## Gch1 GTP cyclohydrolase 1 in Rattus norvegicus

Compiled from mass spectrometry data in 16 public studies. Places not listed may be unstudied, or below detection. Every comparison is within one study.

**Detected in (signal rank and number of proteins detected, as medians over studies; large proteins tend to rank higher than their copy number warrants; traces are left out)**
INS-1 832/13 cells	rank 890 of 3200 (1 study)
INS-1E cells	rank 2100 of 10000 (1 study)
PC12 cells	rank 1300 of 3600 (3 studies, 1100 to 2600)
cultured neuronal cells	rank 2000 of 6300 (1 study)
INS-1 cells	rank 2000 of 5000 (1 study)
liver	rank 1800 of 4100 (5 studies, 1100 to 2500)
NR8383 cells	rank 3900 of 6000 (1 study)

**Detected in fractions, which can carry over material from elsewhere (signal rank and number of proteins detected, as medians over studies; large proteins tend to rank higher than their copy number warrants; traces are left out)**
INS-1E cells, cytoplasm	rank 950 of 6800 (1 study)

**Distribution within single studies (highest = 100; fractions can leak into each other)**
fractions of INS-1E cells: cytoplasm 100, whole 28, nucleus 4, membranes 4

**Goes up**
6 h after oleic acid vs before treatment — lung tissue of rats — 2.3-fold (n=3)
24 h after oleic acid vs before treatment — lung tissue of rats — 5.3-fold (n=3)
5 µg/ml Poly(I:C) vs untreated — rat NR8383 alveolar macrophage cells — 5.1-fold (n=3)
10 µg/ml Poly(I:C) vs untreated — rat NR8383 alveolar macrophage cells — 5.1-fold (n=3)
15 µg/ml Poly(I:C) vs untreated — rat NR8383 alveolar macrophage cells — 4.6-fold (n=3)
iE-DAP (24 h) vs untreated — rat alveolar macrophage NR8383 cells — 1.7-fold (n=4)

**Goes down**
thapsigargin 200 nM (16 h) vs untreated — rat INS-1E insulinoma cells — 1.4-fold (n=2)
thapsigargin 200 nM (24 h) vs untreated — rat INS-1E insulinoma cells — 1.6-fold (n=2)

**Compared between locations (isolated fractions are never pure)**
cytoplasm vs total lysate — Rattus norvegicus INS-1E cells — 2.6-fold higher (n=3)
membrane fraction vs total lysate — Rattus norvegicus INS-1E cells — 7.9-fold lower (n=3)
nucleus vs total lysate — Rattus norvegicus INS-1E cells — 6.6-fold lower (n=3)
liver vs brain — Rattus norvegicus — quantified only in liver (n=8, technical repeats)